== Francisella tularensis FTN_0322 VacJ like lipoprotein [A0Q4R3] ==

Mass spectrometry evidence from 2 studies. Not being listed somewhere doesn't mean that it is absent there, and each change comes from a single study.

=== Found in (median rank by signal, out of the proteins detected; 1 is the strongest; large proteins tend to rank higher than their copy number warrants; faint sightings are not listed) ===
cultured cells; rank 480 of 1300 (1 study)

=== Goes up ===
lpxL null mutant vs wild type, both at 21 °C, in membrane-enriched fraction of Francisella tularensis subsp. novicida U112 cultures: 2.2-fold (n=3)

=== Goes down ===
lpxD1 null mutant vs wild type, both at 18 °C, in membrane-enriched fraction of Francisella tularensis subsp. novicida U112 cultures: 1.7-fold (n=3)
lpxD1 null mutant vs wild type, both at 25 °C, in membrane-enriched fraction of Francisella tularensis subsp. novicida U112 cultures: 1.6-fold (n=3)